**Oryza sativa Os03g40310 Peptidyl-prolyl cis-trans isomerase**

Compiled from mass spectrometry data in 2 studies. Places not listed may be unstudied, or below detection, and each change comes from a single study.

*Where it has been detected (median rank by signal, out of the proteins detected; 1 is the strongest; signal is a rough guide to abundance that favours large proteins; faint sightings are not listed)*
  seed | #2900 of 6000 (1 study)
  leaf | #4100 of 7500 (1 study)

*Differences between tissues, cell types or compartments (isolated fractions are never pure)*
  Oryza sativa | seed vs leaf | 1.6-fold higher (n=3)